**PF3D7_1018800 (DUF155 domain-containing protein) in Plasmodium falciparum**

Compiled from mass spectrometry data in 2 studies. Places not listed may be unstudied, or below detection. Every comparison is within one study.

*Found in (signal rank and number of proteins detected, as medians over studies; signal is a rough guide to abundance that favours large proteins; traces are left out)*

- cultured cells — #1100 of 4200 (1 study)
- gametocytes — #2100 of 4300 (1 study)

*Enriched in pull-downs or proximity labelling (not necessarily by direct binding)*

- streptavidin pull-downs from Plasmodium falciparum 3D7 blood-stage parasites expressing 2xFKBP-PfVAP and FRB-miniTurbo; rapalog-induced miniTurbo recruitment to PfVAP vs no rapalog: 2.8x (n=3)